## ZFWD2 Zinc finger CCCH domain-containing protein 63 in Arabidopsis thaliana

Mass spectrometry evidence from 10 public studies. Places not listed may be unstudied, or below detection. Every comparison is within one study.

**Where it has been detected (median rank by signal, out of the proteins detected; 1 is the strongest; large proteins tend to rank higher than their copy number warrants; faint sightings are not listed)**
- whole plant; rank 2900 of 7700 (2 studies, 2700 to 3200)
- seed; rank 3000 of 7800 (1 study)
- seedling; rank 3100 of 5400 (5 studies, 2600 to 4400)
- root; rank 4300 of 6400 (2 studies, 3100 to 5500)

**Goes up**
- light-grown vs dark-grown — Arabidopsis thaliana cell suspension cultures — quantified only in light (n=4)
- carbon starvation vs control with carbon — Arabidopsis thaliana Col-0 plants — 1.8× (n=4)
- carbon starvation vs control with carbon, in atg5 knockout — Arabidopsis thaliana plants — 1.6× (n=4)

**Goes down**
- proUBQ10::sfGFP-MfnG (OMY-producing) vs wild type — roots of 14-day-old Arabidopsis thaliana seedlings grown on MS Gelzan plates — 1.9× (n=3)
- carbon starvation vs control with carbon, in atg7 knockout — Arabidopsis thaliana plants — 2.5× (n=4)